snf – U1 small nuclear ribonucleoprotein A in Drosophila melanogaster

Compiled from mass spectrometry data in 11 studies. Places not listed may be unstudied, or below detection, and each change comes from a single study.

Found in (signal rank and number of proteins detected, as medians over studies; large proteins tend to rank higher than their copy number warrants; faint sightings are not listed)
prepupa  #1400 of 6900 (1 study)
head  #1100 of 3600 (2 studies, 430 to 1800)
S2 cells (Drosophila melanogaster with Cricket paralysis virus)  #790 of 1400 (1 study)
S2 cells  #820 of 1400 (1 study)
preblastoderm embryo extract  #1100 of 2500 (1 study)
S2R+ cells  #1500 of 4200 (1 study)
larva  #2200 of 5100 (2 studies, 1600 to 2800)
testis  #3700 of 5700 (1 study)

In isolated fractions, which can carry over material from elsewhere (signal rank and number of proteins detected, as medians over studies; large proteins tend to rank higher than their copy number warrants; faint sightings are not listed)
L2-4 cells, chromatin  #150 of 3400 (1 study)
embryo, nucleus  #260 of 3600 (1 study)
L2-4 cells, soluble nuclear extract  #430 of 3800 (1 study)
L2-4 cells, cytoplasm  #640 of 3300 (1 study)
L2-4 cells, membranes  #710 of 3900 (1 study)
L2-4 cells, final pellet  #770 of 3300 (1 study)

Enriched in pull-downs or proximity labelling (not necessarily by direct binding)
anti-HA pull-downs from wing imaginal discs of third-instar Drosophila melanogaster larvae; SmD3::HA pull-down vs no-tag control: 12x (n=4)